# Rattus norvegicus NADPH-dependent 3-keto-steroid reductase Hsd3b5 (Hsd3b5)

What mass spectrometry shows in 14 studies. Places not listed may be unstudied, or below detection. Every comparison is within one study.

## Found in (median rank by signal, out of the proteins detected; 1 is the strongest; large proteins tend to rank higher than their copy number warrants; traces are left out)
- liver — no. 260 of 2800 (11 studies, middle half 200 to 440)
- primary hepatocytes — no. 480 of 2200 (1 study)

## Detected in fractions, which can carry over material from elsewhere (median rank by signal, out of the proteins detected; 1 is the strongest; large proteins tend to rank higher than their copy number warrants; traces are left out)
- liver, microsomes — no. 66 of 5400 (1 study)

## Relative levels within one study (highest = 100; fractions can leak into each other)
- liver 100, testis 56

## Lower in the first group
- pork protein diet vs casein diet, in liver of male Sprague-Dawley rats: 2.4-fold (n=10)
- ZSF1 obese HFpEF vs WKY control, in liver of rats: 1.6-fold (n=5)

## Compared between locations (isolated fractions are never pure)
- brain vs liver, in Rattus norvegicus: quantified only in liver (n=3)
- kidney vs liver, in Rattus norvegicus: quantified only in liver (n=3)
- testis vs liver, in Rattus norvegicus: quantified only in liver (n=3)